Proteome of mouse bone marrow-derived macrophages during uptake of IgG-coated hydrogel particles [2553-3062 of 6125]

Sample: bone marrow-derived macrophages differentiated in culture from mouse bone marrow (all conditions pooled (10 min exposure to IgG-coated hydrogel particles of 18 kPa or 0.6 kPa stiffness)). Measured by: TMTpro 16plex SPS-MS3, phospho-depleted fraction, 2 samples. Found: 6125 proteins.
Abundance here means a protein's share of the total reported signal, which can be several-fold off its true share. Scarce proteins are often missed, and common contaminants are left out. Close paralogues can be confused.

rank	gene	name	share (ppm)
2553	Chmp5	Charged multivesicular body protein 5	100
2554	Lig3	DNA ligase	100
2555	Mecr	Enoyl-[acyl-carrier-protein] reductase, mitochondrial	100
2556	Lpp	Lipoma-preferred partner homolog	100
2557	Fam98a	Protein FAM98A	100
2558	Notch2	Neurogenic locus notch homolog protein 2	100
2559	Rassf2	Ras association domain-containing protein 2	100
2560	Lrrc40	Leucine rich repeat containing 40, isoform CRA_a	100
2561	Cyria	CYFIP-related Rac1 interactor A	100
2562	Utp3	Utp3 protein	100
2563	Tpp1	Peptidase S53 domain-containing protein	100
2564	Ints4	Integrator complex subunit 4	100
2565	Fhip2a	FHF complex subunit HOOK interacting protein 2A	100
2566	Fbxo22	F-box only protein 22	100
2567	Svil	Archvillin	100
2568	Rpl18	Ribosomal protein L18	100
2569	Pycr3	Pyrroline-5-carboxylate reductase 3	100
2570	Exosc3	KH_dom_type_1 domain-containing protein	100
2571	Inpp5k	Putative phosphatase, isoform CRA_d	100
2572	Hars2	Histidine--tRNA ligase, mitochondrial	100
2573	Abcd3	Uncharacterized protein	100
2574	Nudt21	Cleavage and polyadenylation specificity factor subunit 5	100
2575	Tmtc3	Protein O-mannosyl-transferase TMTC3	100
2576	S100a11	Protein S100-A11	100
2577	Ikzf1	MKIAA4227 protein	100
2578	Atxn2	Ataxin-2	100
2579	Nt5c3b	7-methylguanosine phosphate-specific 5'-nucleotidase	100
2580	H4c1	Histone H4	100
2581	Dnttip2	Deoxynucleotidyltransferase terminal-interacting protein 2	100
2582	Stk3	Serine/threonine-protein kinase 3	100
2583	Kiaa2013	Uncharacterized protein KIAA2013	100
2584	Atp5mj	ATP synthase F(0) complex subunit j, mitochondrial	100
2585	Hnrnph2	Heterogeneous nuclear ribonucleoprotein H2	100
2586	Prmt3	Protein arginine N-methyltransferase 3	100
2587	Stx4	Syntaxin-4	100
2588	Mta1	Metastasis-associated protein MTA1	100
2589	1810030O07Rik	Uncharacterized protein	100
2590	Dock5	Dedicator of cytokinesis protein 5	100
2591	Rab11fip5	MKIAA0857 protein	100
2592	Ddx31	ATP-dependent DNA helicase DDX31	100
2593	Tle4	Uncharacterized protein	100
2594	H2-K1	H-2 class I histocompatibility antigen, K-B alpha chain	100
2595	Pfdn1	Prefoldin 1	100
2596	Alox5	Polyunsaturated fatty acid 5-lipoxygenase	100
2597	Noc4l	CBF domain-containing protein	100
2598	Lrrc57	Uncharacterized protein	100
2599	Morf4l1	MRG domain-containing protein	100
2600	Def6	Differentially expressed in FDCP 6	100
2601	Rnps1	RNA/DNA-binding protein	100
2602	Cox4i1	Cytochrome c oxidase subunit 4 isoform 1, mitochondrial	100
2603	Snrpc	U1 small nuclear ribonucleoprotein C	100
2604	Naga	Alpha-N-acetylgalactosaminidase	100
2605	Creg1	Protein CREG1	100
2606	Limd1	LIM domain-containing protein 1	100
2607	Ube2s	Ubiquitin-conjugating enzyme E2 S	100
2608	Eif3k	Eukaryotic translation initiation factor 3 subunit K	100
2609	Ldhb	L-lactate dehydrogenase B chain	100
2610	Sirt2	NAD-dependent protein deacetylase	100
2611	Lamtor2	Ragulator complex protein LAMTOR2	100
2612	Upf3b	UPF3 regulator of nonsense transcripts homolog B (yeast)	99
2613	Lamtor1	Ragulator complex protein LAMTOR1	99
2614	Rif1	Telomere-associated protein RIF1	99
2615	Dnajc11	DnaJ homolog subfamily C member 11	99
2616	Arl6ip5	PRA1 family protein 3	99
2617	Cfdp1	Craniofacial development protein 1	99
2618	Bcap29	Uncharacterized protein	99
2619	Ikbkg	NF-kappa-B essential modulator	99
2620	Shoc2	Shoc2 protein	99
2621	Gpat4	Glycerol-3-phosphate acyltransferase 4	99
2622	Spata5	ATPase family protein 2 homolog	99
2623	Tradd	TNFRSF1A-associated via death domain	98
2624	Dctn4	Uncharacterized protein	98
2625	Magt1	Magnesium transporter protein 1	98
2626	Cwc15	Spliceosome-associated protein CWC15 homolog	98
2627	Rab5b	RAB5B, member RAS oncogene family	98
2628	Med1	Mediator of RNA polymerase II transcription subunit 1	98
2629	Dnajc16	DnaJ homolog subfamily C member 16	98
2630	Ube2g1	Ubiquitin-conjugating enzyme E2 G1	98
2631	Tor1aip2	Torsin-1A-interacting protein 2	98
2632	Erlin1	Erlin-1	98
2633	Denr	Density-regulated protein	98
2634	Plk1	Serine/threonine-protein kinase PLK	98
2635	Naa35	N-alpha-acetyltransferase 35, NatC auxiliary subunit	98
2636	Ep400	E1A-binding protein p400	98
2637	Cbx1	Chromobox protein homolog 1	98
2638	Scamp1	Secretory carrier-associated membrane protein	98
2639	Appl2	Uncharacterized protein	98
2640	Entpd7	Ectonucleoside triphosphate diphosphohydrolase 7	98
2641	Adissp	Adipose-secreted signaling protein	97
2642	Rpl36	Large ribosomal subunit protein eL36	97
2643	Stau1	Uncharacterized protein	97
2644	Ppa2	Inorganic pyrophosphatase 2, mitochondrial	97
2645	Gm20441	Predicted gene 20441	97
2646	Abcb7	Iron-sulfur clusters transporter ABCB7, mitochondrial	97
2647	Pdhx	Pyruvate dehydrogenase protein X component, mitochondrial	97
2648	Mrps9	Small ribosomal subunit protein uS9m	97
2649	Fez2	Fasciculation and elongation protein zeta-2	97
2650	Oas2	2'-5'-oligoadenylate synthase 2	97
2651	Rel	Proto-oncogene c-Rel	97
2652	Mcoln1	Mucolipin-1	97
2653	Lzic	Protein LZIC	97
2654	Wdr6	tRNA (34-2'-O)-methyltransferase regulator WDR6	97
2655	Vma22	Vacuolar ATPase assembly protein VMA22	97
2656	Tbc1d10b	TBC1 domain family member 10B	97
2657	Hibadh	3-hydroxyisobutyrate dehydrogenase, mitochondrial	97
2658	Secisbp2l	SECIS binding protein 2-like	97
2659	Hist1h1b	Hist1h1b protein	96
2660	Mrpl11	Large ribosomal subunit protein uL11m	96
2661	Melk	Non-specific serine/threonine protein kinase	96
2662	Gne	Bifunctional UDP-N-acetylglucosamine 2-epimerase/N-acetylmannosamine kinase	96
2663	Rabep2	Rab GTPase-binding effector protein 2	96
2664	Pid1	PTB-containing, cubilin and LRP1-interacting protein	96
2665	Srsf2	RRM domain-containing protein	96
2666	Sh3bgrl	SH3 domain-binding glutamic acid-rich-like protein	96
2667	Strn3	Striatin-3	96
2668	Bcas3	Breast carcinoma-amplified sequence 3 homolog	96
2669	Bzw2	eIF5-mimic protein 1	96
2670	Ppp1r10	Serine/threonine-protein phosphatase 1 regulatory subunit 10	96
2671	Mdc1	Mediator of DNA damage checkpoint protein 1	96
2672	Cltb	Clathrin light chain	96
2673	Bax	Uncharacterized protein	96
2674	Fundc2	FUN14 domain-containing protein 2	95
2675	Vps51	Vacuolar protein sorting-associated protein 51 homolog	95
2676	Gstm2	Glutathione S-transferase Mu 2	95
2677	Dido1	Death-inducer obliterator 1	95
2678	Aaas	WD_REPEATS_REGION domain-containing protein	95
2679	Ric8a	Chaperone Ric-8A	95
2680	Edf1	Endothelial differentiation-related factor 1	95
2681	Ppp4c	Serine/threonine-protein phosphatase 4 catalytic subunit	95
2682	Syap1	BSD domain-containing protein	95
2683	Rrp8	Ribosomal RNA-processing protein 8	95
2684	Gipc1	PDZ domain-containing protein GIPC1	95
2685	9630033F20Rik	9630033F20Rik protein	95
2686	Dhx16	DEAH (Asp-Glu-Ala-His) box polypeptide 16	95
2687	Casp6	Uncharacterized protein	95
2688	Tmem30a	Cell cycle control protein 50A	95
2689	Ifi30	Gamma-interferon-inducible lysosomal thiol reductase	95
2690	Gbas	NIPSNAP domain-containing protein	95
2691	Snx3	Sorting nexin 3, isoform CRA_b	95
2692	Raph1	Ras association (RalGDS/AF-6) and pleckstrin homology domains 1	95
2693	Fnta	Uncharacterized protein	95
2694	Cog3	Conserved oligomeric Golgi complex subunit 3	94
2695	Ints14	Integrator complex subunit 14	94
2696	Dag1	Peptidase S72 domain-containing protein	94
2697	Prkab1	Protein kinase, AMP-activated, beta 1 non-catalytic subunit, isoform CRA_b	94
2698	Lsm4	U6 snRNA-associated Sm-like protein LSm4	94
2699	Trove2	TROVE domain family, member 2	94
2700	Gmpr	GMP reductase 1	94
2701	Psmb10	Proteasome subunit beta	94
2702	Zc2hc1a	Zinc finger C2HC domain-containing protein 1A	94
2703	Capn5	Calpain catalytic domain-containing protein	94
2704	Trir	Telomerase RNA component interacting RNase	94
2705	Ppm1b	Protein phosphatase 1B	94
2706	Fcer1g	High affinity immunoglobulin epsilon receptor subunit gamma	94
2707	Elob	Elongin-B	94
2708	Dtnbp1	Dysbindin	94
2709	Ptms	Ptms protein	94
2710	Fam20c	Extracellular serine/threonine protein kinase FAM20C	94
2711	Man2c1	Alpha-mannosidase 2C1	94
2712	Mospd2	Motile sperm domain-containing protein 2	94
2713	Nlrp3	NACHT, LRR and PYD domains-containing protein 3	94
2714	Ddhd2	Triacylglycerol hydrolase DDHD2	94
2715	Pik3r1	Phosphatidylinositol 3-kinase regulatory subunit alpha	94
2716	Spp1	Osteopontin	94
2717	Ptprj	Receptor-type tyrosine-protein phosphatase eta	94
2718	Nf1	Neurofibromin	93
2719	Plxnd1	Plexin-D1	93
2720	Fbxo30	F-box only protein 30	93
2721	Pcmt1	Protein-L-isoaspartate O-methyltransferase	93
2722	Cdk4	Protein kinase domain-containing protein	93
2723	Ggh	Gamma-glutamyl hydrolase	93
2724	Ociad1	OCIA domain-containing protein 1	93
2725	Adap1	ArfGAP with dual PH domains 1	93
2726	Aurkb	Aurora kinase B	93
2727	Qrich1	Glutamine-rich protein 1	93
2728	Aplp2	CDE1-binding protein CDEBP	93
2729	Dnaja3	DnaJ homolog subfamily A member 3, mitochondrial	93
2730	Mapk3	Mitogen-activated protein kinase 3	93
2731	Fabp4	Fatty acid-binding protein, adipocyte	93
2732	Ncbp3	Nuclear cap-binding protein subunit 3	93
2733	Pcid2	Pcid2 protein	93
2734	Pgp	Glycerol-3-phosphate phosphatase	93
2735	Spast	Spastin	93
2736	Trim12c	Tripartite motif-containing 12C	93
2737	Nle1	Notchless protein homolog 1	92
2738	Hspa1a	Heat shock protein 1B	92
2739	Ppif	Peptidyl-prolyl cis-trans isomerase F, mitochondrial	92
2740	Isg15	G1p2 protein	92
2741	Mtmr1	Phosphatidylinositol-3-phosphate phosphatase MTMR1	92
2742	QNG1	Queuosine 5'-phosphate N-glycosylase/hydrolase	92
2743	Virma	Protein virilizer homolog	92
2744	Mtarc2	Mitochondrial amidoxime reducing component 2	92
2745	Atg5	Autophagy protein 5	92
2746	Dstyk	Dual serine/threonine and tyrosine protein kinase	92
2747	Maea	E3 ubiquitin-protein transferase MAEA	92
2748	Sepsecs	O-phosphoseryl-tRNA(Sec) selenium transferase	92
2749	Pik3cb	Phosphatidylinositol 4,5-bisphosphate 3-kinase catalytic subunit beta isoform	92
2750	Rprd1b	Regulation of nuclear pre-mRNA domain-containing protein 1B	92
2751	Gpr180	Integral membrane protein GPR180	92
2752	Timp2	Metalloproteinase inhibitor 2	92
2753	Etfdh	Electron transfer flavoprotein-ubiquinone oxidoreductase, mitochondrial	92
2754	Cers2	Ceramide synthase 2	91
2755	Bub1b	Mitotic checkpoint serine/threonine-protein kinase BUB1 beta	91
2756	Prkra	Interferon-inducible double-stranded RNA-dependent protein kinase activator A	91
2757	Bms1	Bms1-type G domain-containing protein	91
2758	Srsf7	Serine/arginine-rich splicing factor 7	91
2759	2310035C23Rik	RAB11-binding protein RELCH	91
2760	Trrap	Transformation/transcription domain-associated protein	91
2761	Rab11a	RAB11a, member RAS oncogene family	91
2762	Ndufs2	NADH dehydrogenase [ubiquinone] iron-sulfur protein 2, mitochondrial	91
2763	Ccz1	Vacuolar fusion protein CCZ1 homolog	91
2764	Fam136a	Protein FAM136A	91
2765	Trappc10	Trafficking protein particle complex subunit 10	91
2766	Tm9sf4	Transmembrane 9 superfamily member 4	91
2767	Usp16	Ubiquitin carboxyl-terminal hydrolase 16	91
2768	Cyb5r1	NADH-cytochrome b5 reductase 1	91
2769	Tbca	Tubulin-specific chaperone A	91
2770	Trim56	E3 ubiquitin-protein ligase TRIM56	90
2771	Ndufs8	Uncharacterized protein	90
2772	Gps1	COP9 signalosome complex subunit 1	90
2773	Cox5b	Cytochrome c oxidase subunit 5B, mitochondrial	90
2774	Uprt	Uracil phosphoribosyltransferase homolog	90
2775	Dera	Deoxyribose-phosphate aldolase	90
2776	Stoml2	Stomatin-like protein 2, mitochondrial	90
2777	Vamp7	Vesicle-associated membrane protein 7	90
2778	Cyfip2	Cytoplasmic FMR1-interacting protein 2	90
2779	Hsd17b7	3-keto-steroid reductase/17-beta-hydroxysteroid dehydrogenase 7	90
2780	Fbxo6	F-box only protein 6	90
2781	Sun1	SUN domain-containing protein 1	90
2782	Fcgr3	Low affinity immunoglobulin gamma Fc region receptor III	90
2783	S100a13	S100 calcium binding protein A13	90
2784	Cblb	E3 ubiquitin-protein ligase CBL-B	89
2785	Uchl3	Ubiquitin carboxyl-terminal hydrolase isozyme L3	89
2786	Chmp1b1	Charged multivesicular body protein 1B1	89
2787	Glipr1	Glioma pathogenesis-related protein 1	89
2788	Alg2	Alpha-1,3/1,6-mannosyltransferase ALG2	89
2789	Akr1b10	Aldo-keto reductase family 1, member B10 (aldose reductase)	89
2790	Prkar2b	cAMP-dependent protein kinase type II-beta regulatory subunit	89
2791	Brd2	Bromodomain-containing protein 2	89
2792	Tex30	Testis-expressed protein 30	89
2793	Ptrh2	Peptidyl-tRNA hydrolase 2, mitochondrial	89
2794	H2-T23	H-2 class I histocompatibility antigen, D-37 alpha chain	89
2795	Gosr1	Golgi SNAP receptor complex member 1	89
2796	Hps6	BLOC-2 complex member HPS6	89
2797	Git1	ARF GTPase-activating protein GIT1	89
2798	Plekhg3	Pleckstrin homology domain-containing family G member 3	89
2799	Dnajc19	Mitochondrial import inner membrane translocase subunit TIM14	88
2800	Rpia	Ribose-5-phosphate isomerase	88
2801	Cds2	Phosphatidate cytidylyltransferase 2	88
2802	Slmap	Sarcolemmal membrane-associated protein	88
2803	Dip2a	Disco-interacting protein 2 homolog A	88
2804	Steep1	STING ER exit protein	88
2805	Ate1	Arginyl-tRNA--protein transferase 1	88
2806	Mboat7	Membrane-bound acylglycerophosphatidylinositol O-acyltransferase MBOAT7	88
2807	Sra1	Steroid receptor RNA activator 1	88
2808	Lyar	Cell growth-regulating nucleolar protein	88
2809	Pdpr	Pyruvate dehydrogenase phosphatase regulatory subunit, mitochondrial	88
2810	Apmap	Adipocyte plasma membrane-associated protein	88
2811	Ufc1	Ubiquitin-fold modifier-conjugating enzyme 1	88
2812	Dynll1	Dynein light chain 1, cytoplasmic	88
2813	Entpd5	Ectonucleoside triphosphate diphosphohydrolase 5	88
2814	Tnrc6a	Trinucleotide repeat-containing gene 6A protein	88
2815	Nop16	Nucleolar protein 16	88
2816	Rnf113a2	Ring finger protein 113A2	88
2817	Cdv3	Protein CDV3	88
2818	Dffa	DNAation factor, alpha subunit	87
2819	Rmnd5a	E3 ubiquitin-protein ligase RMND5A	87
2820	Ikbke	Inhibitor of nuclear factor kappa-B kinase subunit epsilon	87
2821	Cdca8	Borealin	87
2822	Csnk1d	Casein kinase I isoform delta	87
2823	Mavs	Mitochondrial antiviral-signaling protein	87
2824	Ppm1h	Protein phosphatase 1H	87
2825	Gpkow	G-patch domain and KOW motifs-containing protein	87
2826	Thg1l	tRNA(His) guanylyltransferase	87
2827	Sec14l1	SEC14-like protein 1	87
2828	Dcaf13	DDB1- and CUL4-associated factor 13	87
2829	Mgat5	Alpha-1,6-mannosylglycoprotein 6-beta-N-acetylglucosaminyltransferase A	87
2830	Ipo8	Importin-8	87
2831	Spcs1	Signal peptidase complex subunit 1	87
2832	Cyb5b	Cytochrome b5 heme-binding domain-containing protein	87
2833	Pgm2l1	Glucose 1,6-bisphosphate synthase	86
2834	Rpl13	Large ribosomal subunit protein eL13	86
2835	Snrpd3	Small nuclear ribonucleoprotein Sm D3	86
2836	Srp9	Signal recognition particle 9 kDa protein	86
2837	Spr	Sepiapterin reductase	86
2838	Nqo1	Nqo1 protein	86
2839	Mvd	Diphosphomevalonate decarboxylase	86
2840	Kras	GTPase KRas	86
2841	Osbpl3	Oxysterol-binding protein	86
2842	Rpl7l1	Large ribosomal subunit protein uL30-like 1	86
2843	Tbl2	Transducin beta-like protein 2	86
2844	Ctc1	CST complex subunit CTC1	86
2845	Lsm12	Protein LSM12	86
2846	Sec11c	Signal peptidase complex catalytic subunit SEC11	86
2847	Atad2b	ATPase family, AAA domain-containing 2B	86
2848	Med12	Mediator of RNA polymerase II transcription subunit 12	86
2849	Me1	Malic enzyme	86
2850	Man1a2	Mannosyl-oligosaccharide 1,2-alpha-mannosidase IB	86
2851	Mphosph10	U3 small nucleolar ribonucleoprotein protein MPP10	86
2852	Sil1	Nucleotide exchange factor SIL1	86
2853	Ctbs	Chitobiase, di-N-acetyl-, isoform CRA_a	85
2854	Ppp2r5c	Serine/threonine-protein phosphatase 2A 56 kDa regulatory subunit gamma isoform	85
2855	Acot11	Acyl-coenzyme A thioesterase 11	85
2856	Lpcat2	Lysophosphatidylcholine acyltransferase 2	85
2857	Cript	Cysteine-rich PDZ-binding protein	85
2858	Oga	Protein O-GlcNAcase	85
2859	Arl1	ADP-ribosylation factor-like protein 1	85
2860	Rassf4	Ras association domain-containing protein 4	85
2861	Osbpl2	Oxysterol-binding protein	85
2862	Irak3	Interleukin-1 receptor-associated kinase 3	85
2863	Ndufb10	NADH dehydrogenase [ubiquinone] 1 beta subcomplex subunit 10	85
2864	Kif2a	Kinesin-like protein KIF2A	85
2865	Tram1	Translocating chain-associated membrane protein 1	85
2866	Shcbp1	SHC SH2 domain-binding protein 1	85
2867	Vps26b	Vacuolar protein sorting-associated protein 26B	85
2868	Trip10	Cdc42-interacting protein 4	85
2869	Ascc2	Activating signal cointegrator 1 complex subunit 2	85
2870	Pus7	Pseudouridylate synthase 7 homolog	85
2871	Nucks1	Nuclear ubiquitous casein and cyclin-dependent kinase substrate 1	85
2872	Dhrs4	Uncharacterized protein	85
2873	Bphl	AB hydrolase-1 domain-containing protein	85
2874	Frrs1	Ferric-chelate reductase 1	85
2875	Mrpl28	Large ribosomal subunit protein bL28m	85
2876	Nd5	NADH-ubiquinone oxidoreductase chain 5	84
2877	Sec11a	Signal peptidase complex catalytic subunit SEC11	84
2878	Bles03	UPF0696 protein C11orf68 homolog	84
2879	Eif4e2	Eukaryotic translation initiation factor 4E type 2	84
2880	Gpr107	Uncharacterized protein	84
2881	Kif4	Chromosome-associated kinesin KIF4	84
2882	Slc25a10	Mitochondrial dicarboxylate carrier	84
2883	Rpa3	Replication protein A 14 kDa subunit	84
2884	Cd68	Macrosialin	84
2885	Emc2	ER membrane protein complex subunit 2	84
2886	Pold1	DNA polymerase delta catalytic subunit	84
2887	Srsf5	Serine/arginine-rich splicing factor 5	84
2888	Stx18	Syntaxin-18	84
2889	Mri1	Methylthioribose-1-phosphate isomerase	84
2890	Timm13	Mitochondrial import inner membrane translocase subunit Tim13	84
2891	Wdfy2	WD repeat and FYVE domain-containing protein 2	84
2892	Chaf1a	Chromatin assembly factor 1 subunit A	84
2893	2310035K24Rik	AP-5 complex subunit sigma-1	84
2894	Comt	Catechol O-methyltransferase	83
2895	Calm2	Calmodulin-2	83
2896	Atl2	Atlastin-2	83
2897	Chmp7	Charged multivesicular body protein 7	83
2898	Aldh1b1	Aldehyde dehydrogenase X, mitochondrial	83
2899	Tor1b	Torsin-1B	83
2900	Fgd4	FYVE, RhoGEF and PH domain-containing protein 4	83
2901	Micu1	Calcium uptake protein 1, mitochondrial	83
2902	Ist1	IST1 homolog	83
2903	Rmdn1	Regulator of microtubule dynamics protein 1	83
2904	Eif4enif1	Eukaryotic translation initiation factor 4E transporter	83
2905	Rdh11	Retinol dehydrogenase 11	83
2906	Znf622	Cytoplasmic 60S subunit biogenesis factor ZNF622	83
2907	Ythdf1	YTH domain-containing family protein 1	83
2908	Ccdc6	Coiled-coil domain-containing protein 6	83
2909	Otulinl	Inactive ubiquitin thioesterase OTULINL	83
2910	Spg11	Spatacsin	83
2911	Kif2c	Kinesin-like protein KIF2C	83
2912	Mrpl13	Mrpl13 protein	83
2913	Tnfaip8l2	Tumor necrosis factor alpha-induced protein 8-like protein 2	83
2914	Sfxn1	Sideroflexin-1	83
2915	Elac2	Zinc phosphodiesterase ELAC protein 2	83
2916	Man1b1	Endoplasmic reticulum mannosyl-oligosaccharide 1,2-alpha-mannosidase	83
2917	Fkbp1a	Peptidyl-prolyl cis-trans isomerase FKBP1A	83
2918	Dpf2	Zinc finger protein ubi-d4	82
2919	Cnot10	CCR4-NOT transcription complex subunit 10	82
2920	Eci1	Uncharacterized protein	82
2921	Prpf38b	Pre-mRNA-splicing factor 38B	82
2922	Ebna1bp2	Probable rRNA-processing protein EBP2	82
2923	Akr1b8	Aldose reductase-related protein 2	82
2924	Nae1	NEDD8-activating enzyme E1 regulatory subunit	82
2925	Ccdc91	Coiled-coil domain containing 91	82
2926	Kri1	Protein KRI1 homolog	82
2927	Sparc	SPARC	82
2928	Ly86	Lymphocyte antigen 86	82
2929	Hsdl1	Inactive hydroxysteroid dehydrogenase-like protein 1	82
2930	Atf2	Cyclic AMP-dependent transcription factor ATF-2	82
2931	Hint1	Adenosine 5'-monophosphoramidase HINT1	82
2932	Mbd2	Methyl-CpG-binding domain protein 2	82
2933	Arhgap5	Rho GTPase-activating protein 5	82
2934	Ythdc2	3'-5' RNA helicase YTHDC2	82
2935	Nutf2	Nuclear transport factor 2	82
2936	Fbxo42	F-box domain-containing protein	81
2937	Plbd2	Putative phospholipase B-like 2	81
2938	BC031181	UPF0729 protein C18orf32 homolog	81
2939	Smg8	Nonsense-mediated mRNA decay factor SMG8	81
2940	Ints10	Integrator complex subunit 10	81
2941	Ldlr	Low-density lipoprotein receptor	81
2942	Homer3	Homer protein homolog 3	81
2943	Rps27	Small ribosomal subunit protein eS27	81
2944	Cacul1	2700078E11Rik protein	81
2945	Wdr48	WD repeat-containing protein 48	81
2946	Ciapin1	Anamorsin	81
2947	Acp2	Lysosomal acid phosphatase	81
2948	Uckl1	Uridine-cytidine kinase-like 1	81
2949	Exosc5	Exosome complex component RRP46	81
2950	Hspa13	Heat shock 70 kDa protein 13	81
2951	Ddx54	ATP-dependent RNA helicase DDX54	81
2952	Psmd10	26S proteasome non-ATPase regulatory subunit 10	81
2953	Gemin4	Gem (Nuclear organelle) associated protein 4	81
2954	Gm885	Allergin-1	81
2955	Trim26	Tripartite motif-containing protein 26	81
2956	Bud31	Protein BUD31 homolog	80
2957	Nadk	NAD kinase	80
2958	Lamtor3	Ragulator complex protein LAMTOR3	80
2959	Gna12	Guanine nucleotide-binding protein subunit alpha-12	80
2960	Fip1l1	Pre-mRNA 3'-end-processing factor FIP1	80
2961	Tor4a	Torsin-4A	80
2962	Cnnm3	Metal transporter CNNM3	80
2963	Gdi1	Rab GDP dissociation inhibitor alpha	80
2964	Zbtb8os	Protein archease	80
2965	Dpm1	Dolichol-phosphate mannosyltransferase subunit 1	80
2966	Ahcyl1	S-adenosylhomocysteine hydrolase-like protein 1	80
2967	Nrbf2	Nuclear receptor-binding factor 2	80
2968	Dnajc1	DnaJ homolog subfamily C member 1	80
2969	Tdrd7	Tudor domain-containing protein 7	80
2970	Aprt	Adenine phosphoribosyltransferase	80
2971	Gid8	Glucose-induced degradation protein 8 homolog	80
2972	Ntpcr	Cancer-related nucleoside-triphosphatase homolog	80
2973	Ahctf1	Protein ELYS	80
2974	Kif1b	Kinesin-like protein KIF1B	80
2975	Pdlim2	PDZ and LIM domain protein 2	80
2976	Haus5	HAUS augmin-like complex subunit 5	80
2977	Tmem41b	Transmembrane protein 41B	80
2978	Abca3	Phospholipid-transporting ATPase ABCA3	80
2979	Ubqln4	Ubiquilin-4	79
2980	Ampd2	AMP deaminase 2	79
2981	Srek1	Splicing regulatory glutamine/lysine-rich protein 1	79
2982	Rab9a	Ras-related protein Rab-9A	79
2983	Mpi	Mannose-6-phosphate isomerase	79
2984	Necap2	Adaptin ear-binding coat-associated protein 2	79
2985	Dr1	Protein Dr1	79
2986	Smpdl3b	Acid sphingomyelinase-like phosphodiesterase	79
2987	Nrros	Transforming growth factor beta activator LRRC33	79
2988	Oasl2	2'-5'-oligoadenylate synthase-like protein 2	79
2989	Eif6	Eukaryotic translation initiation factor 6	79
2990	BC005624	Splicing factor C9orf78 homolog	79
2991	Cbfb	Core-binding factor subunit beta	79
2992	Tox4	HMG box domain-containing protein	79
2993	Gins3	DNA replication complex GINS protein PSF3	79
2994	Mkln1	Muskelin	78
2995	Nek6	Serine/threonine-protein kinase Nek6	78
2996	Zfpl1	Zinc finger protein-like 1	78
2997	Gcsh	Glycine cleavage system H protein, mitochondrial	78
2998	Selenot	Thioredoxin reductase-like selenoprotein T	78
2999	Ube4a	Ubiquitin conjugation factor E4 A	78
3000	Nemf	Ribosome quality control complex subunit NEMF	78
3001	Utp11l	Probable U3 small nucleolar RNA-associated protein 11	78
3002	Arhgap31	Rho GTPase-activating protein 31	78
3003	Exoc6	Exocyst complex component	78
3004	Cep55	Centrosomal protein of 55 kDa	78
3005	Rhot1	Mitochondrial Rho GTPase 1	78
3006	Cdc123	Translation initiation factor eIF2 assembly protein	78
3007	Slc39a8	Metal cation symporter ZIP8	78
3008	Pnpla7	Patatin-like phospholipase domain-containing protein 7	78
3009	Ranbp10	Ran-binding protein 10	78
3010	Cyp51a1	Lanosterol 14-alpha demethylase	78
3011	Kpna1	Importin subunit alpha-5	77
3012	6030458C11Rik	UPF0489 protein C5orf22 homolog	77
3013	Pkn2	Serine/threonine-protein kinase N2	77
3014	Stx3	Syntaxin-3	77
3015	Cst3	Cystatin domain-containing protein	77
3016	Usp34	Ubiquitin carboxyl-terminal hydrolase 34	77
3017	Tmx4	Thioredoxin-related transmembrane protein 4	77
3018	Ipo11	Importin-11	77
3019	Rxrb	Retinoic acid receptor RXR-beta	77
3020	Mdfic	MyoD family inhibitor domain-containing protein	77
3021	Slc31a1	Uncharacterized protein	77
3022	Nedd8	Ubiquitin-like protein NEDD8	77
3023	Pcf11	Pre-mRNA cleavage complex 2 protein Pcf11	77
3024	Nhsl3	NHS-like protein 3	77
3025	Rabep1	Rab GTPase-binding effector protein 1	77
3026	Pold3	DNA polymerase delta subunit 3	77
3027	Mrps31	Small ribosomal subunit protein mS31	77
3028	Pdzd8	PDZ domain-containing protein 8	77
3029	Tlk1	MKIAA0137 protein	77
3030	Sc5d	Lathosterol oxidase	77
3031	Eif2b1	Eukaryotic translation initiation factor 2B, subunit 1 (Alpha)	77
3032	Hccs	Cytochrome c heme lyase	77
3033	Gsk3a	Glycogen synthase kinase-3 alpha	77
3034	Tmem9b	Transmembrane protein 9B	77
3035	Stx8	Syntaxin-8	77
3036	Ppil4	Peptidyl-prolyl cis-trans isomerase	77
3037	Arhgap22	Rho GTPase-activating protein 22	76
3038	Cnot9	CCR4-NOT transcription complex subunit 9	76
3039	Vrk2	Serine/threonine-protein kinase VRK2	76
3040	Brk1	Protein BRICK1	76
3041	Ndufa2	NADH dehydrogenase [ubiquinone] 1 alpha subcomplex subunit 2	76
3042	Zfx	Zinc finger X-chromosomal protein	76
3043	Neu1	Neuraminidase 1, isoform CRA_a	76
3044	Rbm10	RNA-binding protein 10	76
3045	Tbcc	Tubulin-specific chaperone C	76
3046	Xxylt1	Xyloside xylosyltransferase 1	76
3047	Cirbp	Cold-inducible RNA-binding protein	76
3048	Idi1	Isopentenyl-diphosphate Delta-isomerase 1	76
3049	Kif3a	Kinesin-like protein KIF3A	76
3050	Haus3	HAUS augmin-like complex subunit 3	76
3051	Slc12a6	Solute carrier family 12 member 6	76
3052	Dhcr24	Delta(24)-sterol reductase	76
3053	Paf1	RNA polymerase II-associated factor 1 homolog	76
3054	Luc7l	Uncharacterized protein	76
3055	Odf2	Outer dense fiber protein 2	76
3056	Cyc1	Cytochrome c1, heme protein, mitochondrial	76
3057	Ddrgk1	DDRGK domain-containing protein 1	76
3058	Baat1	BRCA1-associated ATM activator 1	76
3059	Rraga	Ras-related GTP-binding protein A	76
3060	Coa7	Cytochrome c oxidase assembly factor 7	75
3061	Cit	Citron Rho-interacting kinase	75
3062	Hagh	Hydroxyacylglutathione hydrolase, mitochondrial	75